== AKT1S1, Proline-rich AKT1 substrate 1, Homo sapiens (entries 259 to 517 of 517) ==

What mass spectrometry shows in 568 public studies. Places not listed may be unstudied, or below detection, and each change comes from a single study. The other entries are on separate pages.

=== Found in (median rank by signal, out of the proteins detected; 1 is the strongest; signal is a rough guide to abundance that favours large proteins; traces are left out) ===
  embryonic stem cells — #4500 of 9000 (3 studies, 4500 to 5300)
  cancer-associated fibroblasts — #3900 of 6700 (2 studies, 2900 to 4900)
  HAP1 cells — #4000 of 7100 (9 studies, middle half 2700 to 4200)
  SW620 cells — #4100 of 7300 (2 studies, 3700 to 4500)
  microglia — #4100 of 7200 (1 study)
  organotypic epidermis — #3900 of 6700 (1 study)
  iPSC-derived cardiomyocytes — #4500 of 8800 (2 studies, 3900 to 5100)
  liver sinusoidal endothelial cells — #4000 of 6800 (1 study)
  SH-SY5Y cells — #4200 of 7500 (11 studies, middle half 3400 to 5000)
  MDA-MB-468 cells — #4600 of 8800 (2 studies)
  enteroids — #3900 of 6300 (1 study)
  OE33 cells — #3600 of 5500 (1 study)
  RKO cells — #4200 of 7300 (3 studies, 3500 to 4400)
  mobilized peripheral blood CD34+ cells — #4500 of 8300 (1 study)
  iPSC-derived midbrain progenitor cells — #4100 of 6700 (1 study)
  tumor — #3900 of 6200 (1 study)
  RCC4 cells — #4000 of 6300 (1 study)
  neural progenitor cells — #4300 of 7500 (2 studies, 4200 to 4500)
  293T cells — #4400 of 7600 (1 study)
  pluripotent stem cells — #3800 of 5600 (1 study)
  ovarian clear cell carcinoma cells — #3900 of 6100 (1 study)
  293T cells (Homo sapiens with Severe acute respiratory syndrome coronavirus 2) — #4400 of 7600 (1 study)
  fibroblasts (Homo sapiens with Murine respirovirus) — #4300 of 7300 (1 study)
  astrocytes (Homo sapiens with Severe acute respiratory syndrome coronavirus 2) — #3800 of 5600 (1 study)
  iPSC-derived myoblasts — #3800 of 5700 (1 study)
  HFFF-TERT fibroblasts — #4200 of 6900 (2 studies, 3800 to 4700)
  osteosarcoma cells — #4300 of 7100 (1 study)
  astrocytes (Homo sapiens with Human immunodeficiency virus 1 with Severe acute respiratory syndrome coronavirus 2) — #3800 of 5600 (1 study)
  LNCaP AI cells — #4200 of 6700 (1 study)
  2-cell embryo — #4000 of 6100 (1 study)
  leukemic stem/progenitor cells — #4600 of 7800 (1 study)
  Flp-In T-REx 293 cells — #4700 of 8300 (1 study)
  MV4-11 cells — #4500 of 7400 (3 studies, 4500 to 4700)
  LS174T cells — #4000 of 6000 (1 study)
  iPSC-derived dopaminergic neurons — #4900 of 8800 (1 study)
  lung — #5200 of 9800 (2 studies, 4600 to 5800)
  hepatic stellate cells — #4200 of 6400 (1 study)
  SNU-C5 cells — #4700 of 8000 (1 study)
  iPSC-derived astrocytes (Homo sapiens with JC polyomavirus) — #4600 of 7600 (1 study)
  SNU-C5 cells (Homo sapiens with Escherichia coli) — #5000 of 9100 (1 study)
  LX-2 cells — #4600 of 7300 (2 studies, 4200 to 4900)
  A-498 cells — #4600 of 7400 (1 study)
  OPM-2 cells — #4800 of 8100 (1 study)
  pancreatic tumor — #4900 of 8200 (2 studies, 4600 to 5300)
  Mast97 cells — #5100 of 8700 (1 study)
  Huh7 cells (Homo sapiens with MERS coronavirus) — #4500 of 6900 (1 study)
  A549-hACE2 cells (Homo sapiens with Severe acute respiratory syndrome coronavirus 2) — #4500 of 6700 (1 study)
  OECM-1 cells — #4500 of 6700 (1 study)
  A549-hACE2 cells — #4500 of 6700 (1 study)
  metastatic pancreatic ductal adenocarcinoma tumor — #4700 of 7000 (1 study)
  patient-derived tumoroids — #4500 of 6600 (1 study)
  medulloblastoma — #4900 of 7700 (2 studies, 4700 to 5100)
  NCI-H929 cells — #5200 of 8500 (1 study)
  LPS141 cells — #4600 of 6600 (1 study)
  gastric cancer cell lines — #4900 of 7500 (1 study)
  LP-1 cells — #5100 of 8100 (1 study)
  KM12C cells — #4700 of 6800 (1 study)
  RC-K8 cells — #5000 of 7800 (1 study)
  head and neck squamous cell carcinoma tumor — #5400 of 9200 (1 study)
  Calu-3 cells (Homo sapiens with Severe acute respiratory syndrome coronavirus 2) — #4900 of 7400 (3 studies, 4100 to 5100)
  medulloblastoma tumor — #5200 of 8300 (1 study)
  OV231 cells — #4900 of 7200 (1 study)
  CD34+ hematopoietic stem/progenitor cells — #4800 of 7000 (1 study)
  foreskin fibroblasts — #4900 of 7200 (1 study)
  IMR-90 cells — #5000 of 7500 (1 study)
  MAST109 cells — #5400 of 8700 (1 study)
  MEL202 R625G-DEG cells — #5200 of 7900 (1 study)
  TT cells — #5300 of 8100 (1 study)
  JJN-3 cells — #5400 of 8400 (1 study)
  Huh7 cells (Homo sapiens with Severe acute respiratory syndrome coronavirus 2) — #5200 of 7600 (1 study)
  COR-L24 cells — #5800 of 8500 (1 study)
  KCNR cells — #6000 of 8700 (1 study)
  embryoid bodies — #6300 of 9500 (1 study)

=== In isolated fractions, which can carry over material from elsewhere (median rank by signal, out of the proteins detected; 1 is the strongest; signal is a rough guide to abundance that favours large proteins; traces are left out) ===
  T-47D cells, extracellular vesicles — #76 of 690 (1 study)
  HEK293T cells, gel filtration complex fractions — #300 of 1500 (1 study)
  HEK293F cells, cytoplasm — #1600 of 5700 (1 study)

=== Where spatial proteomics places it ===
  cytosol — U2OS cells, SGBS preadipocytes, CFBE41o- cells, A549 cells
  cytosol, including cytoskeleton — HCC827 cells, NCI-H322 cells

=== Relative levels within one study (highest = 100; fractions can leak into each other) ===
  HT-29 cells 100, induced pluripotent stem cells 36, RKO cells 33
  foreskin fibroblasts 100, embryonic stem cells 79, embryoid bodies 54
  TANOUE cells 100, MN-60 cells 72, Jurkat cells 71, A3 cells 67, down to COG-LL-317 cells 38
  SK-N-AS cells 100, CAL-33 cells 91, HEK293T cells 62, Jurkat cells 16
  HLE cells 100, Hep3B cells 68, SNU-387 cells 68, HLF cells 65, down to HuH-6 cells 26
  BLM cells 100, SK-MEL-147 cells 93, NCI-H2030 cells 81, NCI-H1975 cells 71, down to Jurkat cells 25
  MIA PaCa-2 cells 100, PANC-1 cells 53, SW1990 cells 52, HPAC cells 48, down to Panc 10.05 cells 33
  HLE cells 100, Hep3B cells 68, SNU-387 cells 66, HLF cells 65, down to Huh-6 cells 26
  fractions of neural stem cells: cytosol 100, whole 85, nucleus 34

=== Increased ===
  22Rv1 prostate cancer cells vs benign RWPE-1 cells, both in MEM [human 22Rv1 prostate cancer cells vs human RWPE-1 benign prostate epithelial cells]: 1.5-fold (n=3)
  3D culture vs 2D adherent culture, control shGFP cells [human A673 Ewing sarcoma cells]: 1.4-fold (n=3)
  BT-549 triple-negative breast cancer cells vs non-tumorigenic MCF-10A cells [human BT-549 breast cancer cells vs human MCF-10A breast epithelial cells]: 2.8-fold (n=9)
  SARS-CoV-2 infection (24 h) vs mock [human Calu-3 cells]: 1.5-fold (n=3)
  Inflachromene (5 days) vs untreated [proliferative early-passage human IMR90 lung fibroblasts]: 1.8-fold (n=3)
  day 10 vs day 0 of neuronal differentiation [H9 human embryonic stem cells differentiating into induced neurons by NGN2 induction]: 1.3-fold (n=2)
  ATG12 knockout vs wild type [day-12 induced neurons derived from human H9 embryonic stem cells]: 2-fold (n=3)
  day 17 of differentiation vs day 0 [human induced pluripotent stem cells differentiated into keratinocytes in culture]: 1.5-fold (n=5)
  day 1 vs day 0 of doxycycline-induced NGN3 differentiation [human NGN3-inducible iPSC-derived neurons (NGN3m line) differentiated in culture]: quantified only in Day 1 (n=3)
  chronic BRAF-inhibitor resistant vs parental, both DMSO-treated [human K029A melanoma cells]: 1.8-fold (n=3)
  apalutamide-resistant vs parental [human LNCaP prostate cancer cells grown as 3D organoids in matrix]: 1.5-fold (n=4)
  FGF2 (24 h) vs control [human MCF-7 breast cancer cells]: 2.1-fold (n=3)
  FGF4 (24 h) vs control [human MCF-7 breast cancer cells]: 1.7-fold (n=3)
  co-culture with neural progenitor cells vs spheroids alone [human MCF-7 breast cancer cells FACS-sorted from 3D spheroids]: 1.5-fold (n=4)
  palbociclib (7 days) vs DMSO, serum-free medium for the last 24 h [human MDA-MB-231 breast cancer cells]: 1.3-fold (n=3)
  MDA-MB-231 triple-negative breast cancer cells vs non-tumorigenic MCF-10A cells [human MDA-MB-231 breast cancer cells vs human MCF-10A breast epithelial cells]: 2.6-fold (n=9)
  PC3 prostate cancer cells vs benign RWPE-1 cells, both in MEM [human PC3 prostate cancer cells vs human RWPE-1 benign prostate epithelial cells]: 2.2-fold (n=3)
  enlarged cells vs contact-inhibited cells, both in palbociclib for 6 days [human RPE1 cells arrested in G1 with palbociclib]: 1.5-fold (n=3)
  10 µM TBBPA vs DMSO (8 days) [in vitro differentiated human SGBS adipocytes]: 1.8-fold (n=4)
  TBXT-inhibiting DARPin D4 vs control DARPin E3_5, both with IGFBP3 knockout [human UM-Chor1 chordoma cells expressing Cas9]: 1.5-fold (n=3)

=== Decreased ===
  actinomycin D + nutlin-3a vs untreated [human A549 lung carcinoma cells (lysate)]: 2.4-fold (n=3)
  adipogenic differentiation (14 days) vs undifferentiated [human bone marrow-derived mesenchymal stromal cells expanded in culture]: 8.7-fold (n=5)
  3D culture vs 2D culture [human C3A hepatocellular carcinoma cells]: 1.5-fold (n=3)
  cortical organoids (IDMA medium) vs undifferentiated iPSCs [10-week cortical organoids differentiated from human induced pluripotent stem cells vs human induced pluripotent stem cells (UCLiOO017-A-1 line)]: quantified only in iPSC (n=3)
  conversion into adipocyte-like cells vs non-converted fibroblasts [normal human dermal fibroblasts cultured in vitro]: 3.8-fold (n=6)
  rosiglitazone vs solvent control [adipocytes differentiated in culture from stromal vascular fraction cells of human subcutaneous adipose tissue]: 1.9-fold (n=7)
  embryoid body differentiation vs undifferentiated stem cells [embryoid bodies differentiated from human H9 embryonic stem cells vs human H9 embryonic stem cells]: 1.5-fold (n=3)
  Barrett's esophagus vs normal esophagus [esophageal biopsies from humans]: 2-fold (n=5)
  invasive carcinoma vs FOXJ1-negative epithelium [laser-microdissected epithelial cells from human fallopian tube lesions and high-grade serous carcinoma]: 1.6-fold (n=6)
  cerebral amyloid angiopathy vs non-demented controls (Braak 0-3) [frontal cortex tissue homogenates from human donors]: 1.6-fold (n=5)
  5 µM FRB44 vs untreated [patient-derived GNS166 glioma stem cells cultured as adherent neural stem cell cultures]: 2.6-fold (n=4)
  5 µM FRB56 vs untreated [patient-derived GNS166 glioma stem cells cultured as adherent neural stem cell cultures]: 2.8-fold (n=4)
  HA-tagged Orf9b expression vs mock, in TOM70 knockdown cells [human HEK293 cells grown on galactose medium]: quantified only in KD mock (n=4)
  MG132 vs DMSO in complete medium [human HEK293T cells]: 1.6-fold (n=4)
  MG132 vs DMSO in cysteine-free medium [human HEK293T cells]: 1.9-fold (n=4)
  simvastatin (25 µM, 48 h) vs vehicle control [human HepG2 cells]: quantified only in control (n=3, technical repeats)
  miR-940 overexpression vs control pre-miR transfection [human HT-1080 fibrosarcoma cells]: 1.5-fold (n=4)
  day 7 of neuronal induction vs undifferentiated iPSCs [human iPSC-derived cells carrying doxycycline-inducible NGN2, cultured feeder-free]: 3.4-fold (n=3)
  day 14 of neuronal induction vs undifferentiated iPSCs [human iPSC-derived cells carrying doxycycline-inducible NGN2, cultured feeder-free]: quantified only in iPSC (n=3)
  iPSC 201B7 vs parental dermal fibroblasts [human induced pluripotent stem cells 201B7 vs human dermal fibroblasts HDF1388 in culture]: 2.4-fold (n=3)
  day 3 of neuronal differentiation vs undifferentiated iPSCs [human KOLF2.1J iPSCs differentiated into neurons in culture]: 2-fold (n=5)
  day 7 of neuronal differentiation vs undifferentiated iPSCs [human KOLF2.1J iPSCs differentiated into neurons in culture]: 3.6-fold (n=5)
  day 10 of neuronal differentiation vs undifferentiated iPSCs [human KOLF2.1J iPSCs differentiated into neurons in culture]: 2.7-fold (n=5)
  day 14 of neuronal differentiation vs undifferentiated iPSCs [human KOLF2.1J iPSCs differentiated into neurons in culture]: 3.1-fold (n=5); this study has 2 more such comparisons
  day 7 of differentiation vs day 0 iPSCs [human Ff-I01 iPSCs differentiated into hepatocyte-like cells in 2D culture]: 1.8-fold (n=3)
  day 9 of differentiation vs day 0 iPSCs [human Ff-I01 iPSCs differentiated into hepatocyte-like cells in 2D culture]: 1.7-fold (n=3)
  day 11 of differentiation vs day 0 iPSCs [human Ff-I01 iPSCs differentiated into hepatocyte-like cells in 2D culture]: 1.7-fold (n=3)
  day 13 of differentiation vs day 0 iPSCs [human Ff-I01 iPSCs differentiated into hepatocyte-like cells in 2D culture]: 1.4-fold (n=3)
  compound T (48 h) vs DMSO [human LNCaP cells]: 1.6-fold (n=3)
  STARD7 shRNA knockdown vs control shRNA [human MCF7 breast cancer cells]: 1.9-fold (n=3)
  long-term estrogen deprivation vs parental regular medium [human MCF7 breast cancer cells]: 1.7-fold (n=3)
  WEHI-092 (10 µM, 24 h) vs DMSO [human MDA-MB-231 breast cancer cells]: 1.5-fold (n=5)
  WEHI-092 (24 h) vs DMSO [human MDA-MB-231 breast cancer cells]: 1.5-fold (n=5)
  compound T (48 h) vs DMSO [human PC3 cells]: 1.8-fold (n=3)
  day 3 vs day 0 of neuronal induction, 2D culture [human ReNcell neural stem cells differentiated into neurons]: 1.6-fold (n=2)
  day 8 vs day 0 of neuronal induction, 2D culture [human ReNcell neural stem cells differentiated into neurons]: 1.4-fold (n=2)
  day 18 vs day 0 of neuronal induction, 2D culture [human ReNcell neural stem cells differentiated into neurons]: 1.3-fold (n=2)
  day 18 vs day 0 of neuronal induction, 3D culture [human ReNcell neural stem cells differentiated into neurons]: 1.5-fold (n=2)
  retinoic acid (7 days) vs vehicle [human SH-SY5Y neuroblastoma cells]: quantified only in vehicle 7 d (n=3)
  retinoic acid in 10% FBS for 6 days vs undifferentiated [human SH-SY5Y neuroblastoma cells]: 2.1-fold (n=3)
  retinoic acid then retinoic acid plus TPA in 10% FBS for 6 days vs undifferentiated [human SH-SY5Y neuroblastoma cells]: 1.7-fold (n=3)
  retinoic acid in 3% FBS for 6 days vs undifferentiated [human SH-SY5Y neuroblastoma cells]: 1.8-fold (n=3)
  2 days after wounding vs 1 day after wounding [full-thickness skin biopsies from leg wounds of healthy older adults]: 2.7-fold (n=14)
  7 days after wounding vs 1 day after wounding [full-thickness skin biopsies from leg wounds of healthy older adults]: 2-fold (n=14)
  SW620 vs SW480 cells [human SW620 colorectal adenocarcinoma cells vs human SW480 colorectal adenocarcinoma cells]: 1.6-fold (n=3)
  2-bromopalmitate vs DMSO vehicle [PMA-differentiated human THP-1 macrophages stimulated with LPS and IFNγ for 3 h]: 1.6-fold (n=3)
  DON vs untreated [human U937 promonocytic cells]: 1.4-fold (n=3)
  DON plus prostratin vs untreated [human U937 promonocytic cells]: 1.4-fold (n=3)
  TA shRNA knockdown vs wild type (10 days) [human WaGa Merkel cell carcinoma cells]: 1.5-fold (n=3)

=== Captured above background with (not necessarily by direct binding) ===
  APEX2-ULK1 vs APEX2 alone, both with FIP200 siRNA [APEX2 proximity-labelling streptavidin pull-downs from human HEK293 Flp-In T-REx cells]: 2.8-fold (n=3)
  APEX2-HspB2 with equimolar HspB3 vs APEX2-NLS control [streptavidin pull-downs of biotinylated proteins from human HEK293T cells]: 4.1-fold (n=2)
  lysosomal APEX2 (LAMP1) vs cytosolic APEX2 (NES) [streptavidin pull-downs of APEX2-biotinylated proteins from human HEK293T cells]: 2.6-fold (n=3)
  HA-FBXO31(ΔF-box, D334N) pull-down vs no-bait control, untreated cells [anti-HA pull-downs from FBXO31-knockout human HEK293T cells expressing HA-FBXO31(ΔF-box, D334N) vs FBXO31-knockout human HEK293T cells without HA-tagged bait, anti-HA pull-downs]: quantified only in D334N IP (n=3)
  673A-MA probe pull-down vs DMSO no-probe control [streptavidin pull-downs from human cells with doxycycline-induced NRAS Q61R expression after 14 days of senescence induction]: quantified only in 673A-MA probe (n=4)

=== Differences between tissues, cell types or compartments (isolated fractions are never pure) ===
  late vs early endosomes, infected without amphotericin B [Homo sapiens A549 cells]: 2.2-fold higher (n=3)
  nucleus vs cytosol, resting cells [Homo sapiens CD4+ T cells]: 2.1-fold lower (n=3)
  FOXJ1-positive vs FOXJ1-negative epithelium [laser-microdissected epithelial cells from human fallopian tube lesions and high-grade serous carcinoma]: 1.6-fold lower (n=25)
  nuclear vs cytoplasmic fraction, mock-infected [Homo sapiens foreskin fibroblasts]: 1.9-fold lower (n=3)
  nuclear fraction vs cytoplasmic fraction [Homo sapiens HEK293F cells]: 8-fold lower (n=4)
  HepG2 cells vs PH5CH hepatocytes [Homo sapiens]: 2.3-fold lower (n=3)
  HT-29 cells vs iPSCs [Homo sapiens]: 2.8-fold higher (n=3)
  hiPS cells vs HEK293 cells, both carrying inducible KRAB-dCas9 [Homo sapiens]: 2.8-fold lower (n=3)
  nucleus vs whole cell input [human neural stem cells]: 2.6-fold lower (n=4)
  nucleus vs cytosol [human neural stem cells]: 3-fold lower (n=4)

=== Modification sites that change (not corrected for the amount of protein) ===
  S183 phosphorylation (Q96B36): CRP-XL (10 µg/ml, 5 min) vs resting [washed blood platelets from healthy adult volunteers]: 1.9-fold higher (n=5)
  S183 phosphorylation (Q96B36): 10% serum (10 min) vs untreated [human HaCaT cells]: 2.6-fold higher (n=4)
  S183 phosphorylation (Q96B36): cardiac progenitor cell EVs (30 min) vs PBS [human HMEC-1 microvascular endothelial cells]: 2.2-fold higher (n=3)
  S183 phosphorylation (Q96B36): activation for 15 min vs unstimulated [human Jurkat T cells]: 1.8-fold lower (n=3)
  S183 phosphorylation (Q96B36): activation for 18 h vs unstimulated [human Jurkat T cells]: 1.6-fold higher (n=3)
  S183 phosphorylation (Q96B36): cisplatin for 24 h vs untreated, V5 control cells [human OVCAR5 ovarian cancer cells]: 2.9-fold lower (n=4)
  S183 phosphorylation (Q96B36): cisplatin for 24 h vs untreated, V5-CT45 cells [human OVCAR5 ovarian cancer cells]: 5.6-fold lower (n=4)
  S183 phosphorylation (Q96B36): vvDD-IL2 vaccinia virus infection vs mock [human PANC-1 pancreatic carcinoma cells]: 1.9-fold lower (n=4)
  S183 phosphorylation (Q96B36): copanlisib (24 h) vs vehicle control (24 h) [human pancreatic ductal adenocarcinoma cells]: 6.3-fold lower (n=3)
  S183 phosphorylation (Q96B36): copanlisib plus subasumstat (24 h) vs vehicle control (24 h) [human pancreatic ductal adenocarcinoma cells]: 7.2-fold lower (n=3)
  S183 phosphorylation (Q96B36): clustered ephrin-A1-Fc (20 min) vs Fc control [human PC-3 prostate cancer cells, serum-starved overnight]: 3.6-fold lower (n=4)
  S183 phosphorylation (Q96B36): okadaic acid vs untreated [human retinal pigment epithelial cells]: 1.8-fold lower (n=3)
  S183 phosphorylation (Q96B36): DYRK1B-SFB overexpression (doxycycline, 36 h) vs DYRK1B control line [human RPE1 epithelial cells]: 4-fold higher (n=2)
  S183 phosphorylation (Q96B36): 2 µM rosiglitazone vs solvent control [differentiated human SGBS adipocytes at day 12]: 3.7-fold higher (n=4)
  S183 phosphorylation (Q96B36): SCF (8 min) vs untreated [human skin-derived mast cells cultured from skin]: 4-fold higher (n=3)
  S183 phosphorylation (Q96B36): SCF (30 min) vs untreated [human skin-derived mast cells cultured from skin]: 8.9-fold higher (n=3)
  S183 phosphorylation (Q96B36): SCF (8 min) vs untreated [human skin-derived mast cells cultured from foreskin tissue]: 8.6-fold higher (n=3)
  S183 phosphorylation (Q96B36): SCF (30 min) vs untreated [human skin-derived mast cells cultured from foreskin tissue]: 8.9-fold higher (n=3)
  S183 phosphorylation (Q96B36): MRTX1257 (24 h) vs DMSO [human SW837 colorectal cancer cells]: 1.7-fold lower (n=4)
  S183 phosphorylation (Q96B36): 10 µM ALGERNON (72 h) vs untreated [human U251 glioblastoma cells]: 1.8-fold lower (n=4)
  S183 phosphorylation (Q96B36): DYRK1A knockdown (doxycycline 72 h) vs same cells without doxycycline [human U251 glioblastoma cells carrying doxycycline-inducible shRNA]: 4.1-fold lower (n=4)
  S183 phosphorylation (Q96B36): DYRK1A shRNA vs scramble control, both with doxycycline for 48 h [human U251 glioblastoma cells carrying doxycycline-inducible shRNA]: 2.8-fold lower (n=4)
  S202 phosphorylation (Q96B36): HBSS starvation (1 h) vs fed DMEM [human A549 cells]: 7.1-fold higher (n=6)
  S202 phosphorylation (Q96B36): 10% serum (10 min) vs untreated [human BT-474 cells]: 4-fold lower (n=4)
  S202 phosphorylation (Q96B36): monkeypox virus infection (24 h) vs mock [human foreskin fibroblast HFF-1 cells]: 2.1-fold lower (n=5)
  S202 phosphorylation (Q96B36): USP7 inhibitor (4 h) vs untreated [human retinal pigment epithelial cells]: 1.4-fold lower (n=2)
  S202 phosphorylation (Q96B36): okadaic acid vs untreated [human retinal pigment epithelial cells]: 1.5-fold lower (n=3)
  S202 phosphorylation (Q96B36): insulin (10 nM, 15 min) vs unstimulated [human SH-SY5Y neuroblastoma cells, serum-starved for 4 h]: 3.8-fold lower (n=5)
  S202 and/or S203 phosphorylation (Q96B36): 2 µM rosiglitazone vs solvent control [differentiated human SGBS adipocytes at day 12]: quantified only in rosiglitazone (n=4)
  S203 phosphorylation (Q96B36): HBSS starvation (1 h) vs fed DMEM [human A549 cells]: 7.1-fold higher (n=6)
  S203 phosphorylation (Q96B36): monkeypox virus infection (24 h) vs mock [human foreskin fibroblast HFF-1 cells]: 2.3-fold lower (n=5)
  S203 phosphorylation (Q96B36): USP7 inhibitor (4 h) vs untreated [human retinal pigment epithelial cells]: 1.5-fold lower (n=2)
  S203 phosphorylation (Q96B36): okadaic acid vs untreated [human retinal pigment epithelial cells]: 1.5-fold lower (n=3)
  S203 phosphorylation (Q96B36): insulin (10 nM, 15 min) vs unstimulated [human SH-SY5Y neuroblastoma cells, serum-starved for 4 h]: 3.8-fold lower (n=5)
  S211 phosphorylation (Q96B36): cisplatin for 24 h vs untreated, V5-CT45 cells [human OVCAR5 ovarian cancer cells]: quantified only in CT45 cisplatin 24h (n=4)
  S212 phosphorylation (Q96B36): 10% serum (10 min) vs untreated [human DLD-1 cells]: 4.3-fold lower (n=4)
  S212 phosphorylation (Q96B36): monkeypox virus infection (24 h) vs mock [human foreskin fibroblast HFF-1 cells]: 2.5-fold lower (n=5)
  S212 phosphorylation (Q96B36): USP7 inhibitor (4 h) vs untreated [human retinal pigment epithelial cells]: 1.4-fold lower (n=2)
  S212 phosphorylation (Q96B36): okadaic acid vs untreated [human retinal pigment epithelial cells]: 1.4-fold lower (n=3)
  S212 phosphorylation (Q96B36): 2 µM rosiglitazone vs solvent control [differentiated human SGBS adipocytes at day 12]: 2.1-fold higher (n=4)
  S212 phosphorylation (Q96B36): differentiated adipocytes (solvent) vs preadipocytes [differentiated human SGBS adipocytes at day 12 vs human SGBS preadipocytes]: 7.6-fold lower (n=4)
  S247 phosphorylation (Q96B36): cisplatin for 24 h vs untreated, V5-CT45 cells [human OVCAR5 ovarian cancer cells]: 2.3-fold lower (n=4)
  S247 phosphorylation (Q96B36): vvDD-IL2 vaccinia virus infection vs mock [human PANC-1 pancreatic carcinoma cells]: 1.6-fold lower (n=4)
  S247 phosphorylation (Q96B36): DYRK1B-SFB overexpression (doxycycline, 36 h) vs DYRK1B control line [human RPE1 epithelial cells]: 1.8-fold higher (n=2)
  S247 phosphorylation (Q96B36): kinase-dead DYRK1A(K188R)-SFB vs wild-type DYRK1A-SFB overexpression [human RPE-1 retinal pigment epithelial cells]: 1.3-fold lower (n=4)
  S247 phosphorylation (Q96B36): 2 µM rosiglitazone vs solvent control [differentiated human SGBS adipocytes at day 12]: quantified only in solvent (n=4)
  S247 phosphorylation (Q96B36): 8 days vs 0 min of differentiation [human pluripotent stem cells differentiating into cerebral organoids]: 1.3-fold higher (n=4)
  S88 phosphorylation (Q96B36): HBSS starvation (1 h) vs fed DMEM [human A549 cells]: 2-fold higher (n=6)
  S88 phosphorylation (Q96B36): 10% serum (10 min) vs untreated [human cardiac myocytes (HCM) in culture]: 4.1-fold lower (n=4)
  S88 phosphorylation (Q96B36): Salmonella infection (30 min) vs uninfected [human HCT116 cells]: 2.4-fold lower (n=3)
  S92 phosphorylation (Q96B36): 10% serum (10 min) vs untreated [human cardiac myocytes (HCM) in culture]: 3.5-fold lower (n=4)
  S92 phosphorylation (Q96B36): Salmonella infection (30 min) vs uninfected [human HCT116 cells]: 2.3-fold lower (n=3)
  S92 phosphorylation (Q96B36): activation for 6 h vs unstimulated [human Jurkat T cells]: 1.5-fold lower (n=3)
  S92 phosphorylation (Q96B36): activation for 18 h vs unstimulated [human Jurkat T cells]: 2-fold lower (n=3)
  T246 phosphorylation (Q96B36): 24 h after ionizing irradiation vs not irradiated, scrambled shRNA [human ACHN kidney cancer cells with scrambled shRNA]: 3.6-fold lower (n=4)
  T246 phosphorylation (Q96B36): CRP-XL (10 µg/ml, 5 min) vs resting [washed blood platelets from healthy adult volunteers]: 2.8-fold higher (n=5)
  T246 phosphorylation (Q96B36): 10% serum (10 min) vs untreated [human cardiac myocytes (HCM) in culture]: 1.9-fold higher (n=4)
  T246 phosphorylation (Q96B36): MRTX1257 (24 h) vs DMSO [human NCI-H358 lung cancer cells]: 1.9-fold lower (n=4)
  T246 phosphorylation (Q96B36): 10% serum (10 min) vs untreated [human HaCaT cells]: 2.9-fold higher (n=4)
  T246 phosphorylation (Q96B36): 10% serum (10 min) vs untreated [human HepG2 cells]: 4.6-fold higher (n=4)
  T246 phosphorylation (Q96B36): monkeypox virus infection (24 h) vs mock [human foreskin fibroblast HFF-1 cells]: 2-fold higher (n=5)
  T246 phosphorylation (Q96B36): cardiac progenitor cell EVs (30 min) vs PBS [human HMEC-1 microvascular endothelial cells]: 3.2-fold higher (n=3)
  T246 phosphorylation (Q96B36): calcium ionophore-derived EVs (30 min) vs PBS [human HMEC-1 microvascular endothelial cells]: 2.6-fold higher (n=3)
  T246 phosphorylation (Q96B36): 10% serum (10 min) vs untreated [human MIA PaCa-2 cells]: 2.5-fold higher (n=4)
  T246 phosphorylation (Q96B36): 10% serum (10 min) vs untreated [human ML-1 cells]: 4.4-fold higher (n=4)
  T246 phosphorylation (Q96B36): lapatinib (2 h) vs DMSO [human OE19 oesophageal adenocarcinoma cells]: 5.3-fold lower (n=3)
  T246 phosphorylation (Q96B36): cisplatin for 24 h vs untreated, V5-CT45 cells [human OVCAR5 ovarian cancer cells]: 2.3-fold lower (n=4)
  T246 phosphorylation (Q96B36): vvDD-IL2 vaccinia virus infection vs mock [human PANC-1 pancreatic carcinoma cells]: 1.7-fold lower (n=4)
  T246 phosphorylation (Q96B36): copanlisib (24 h) vs vehicle control (24 h) [human pancreatic ductal adenocarcinoma cells]: 9.3-fold lower (n=3)
  T246 phosphorylation (Q96B36): copanlisib plus subasumstat (24 h) vs vehicle control (24 h) [human pancreatic ductal adenocarcinoma cells]: 11-fold lower (n=3)
  T246 phosphorylation (Q96B36): clustered ephrin-A1-Fc (20 min) vs Fc control [human PC-3 prostate cancer cells, serum-starved overnight]: 5.9-fold lower (n=4)
  T246 phosphorylation (Q96B36): okadaic acid vs untreated [human retinal pigment epithelial cells]: 2.2-fold higher (n=3)
  T246 phosphorylation (Q96B36): DYRK1A(WT)-SFB overexpression vs parental [human RPE-1 retinal pigment epithelial cells]: 1.3-fold higher (n=4)
  T246 phosphorylation (Q96B36): 2 µM rosiglitazone vs solvent control [differentiated human SGBS adipocytes at day 12]: 3.2-fold higher (n=4)
  T246 phosphorylation (Q96B36): differentiated adipocytes (solvent) vs preadipocytes [differentiated human SGBS adipocytes at day 12 vs human SGBS preadipocytes]: 3.9-fold lower (n=4)
  T246 phosphorylation (Q96B36): insulin (10 nM, 15 min) vs unstimulated [human SH-SY5Y neuroblastoma cells, serum-starved for 4 h]: 24-fold higher (n=5)
  T246 phosphorylation (Q96B36): IGF-1 (10 nM, 15 min) vs unstimulated [human SH-SY5Y neuroblastoma cells, serum-starved for 4 h]: 22-fold higher (n=6)
  T246 phosphorylation (Q96B36): 1Ins analog (10 nM, 15 min) vs unstimulated [human SH-SY5Y neuroblastoma cells, serum-starved for 4 h]: 20-fold higher (n=6)
  T246 phosphorylation (Q96B36): SCF (8 min) vs untreated [human skin-derived mast cells cultured from skin]: 12-fold higher (n=3)
  T246 phosphorylation (Q96B36): SCF (30 min) vs untreated [human skin-derived mast cells cultured from skin]: 11-fold higher (n=3)
  T246 phosphorylation (Q96B36): SCF (8 min) vs untreated [human skin-derived mast cells cultured from foreskin tissue]: 12-fold higher (n=3)
  T246 phosphorylation (Q96B36): SCF (30 min) vs untreated [human skin-derived mast cells cultured from foreskin tissue]: 11-fold higher (n=3)
  T246 phosphorylation (Q96B36): 8 days vs 0 min of differentiation [human pluripotent stem cells differentiating into cerebral organoids]: 1.4-fold higher (n=4)
  T246 phosphorylation (Q96B36): MRTX1257 (24 h) vs DMSO [human SW837 colorectal cancer cells]: 1.9-fold lower (n=4)
  T246 phosphorylation (Q96B36): DYRK1A knockdown (doxycycline 72 h) vs same cells without doxycycline [human U251 glioblastoma cells carrying doxycycline-inducible shRNA]: 2.4-fold lower (n=4)
  T246 phosphorylation (Q96B36): DYRK1A shRNA vs scramble control, both with doxycycline for 72 h [human U251 glioblastoma cells carrying doxycycline-inducible shRNA]: 2.1-fold lower (n=4)
  T246 phosphorylation (Q96B36): hypertonic shock for 5 min vs untreated control [human WTC11 induced pluripotent stem cells in pluripotency medium]: 2.5-fold lower (n=4)
  T90 phosphorylation (Q96B36): 10 µM L41 (72 h) vs untreated [human U251 glioblastoma cells]: 1.9-fold lower (n=4)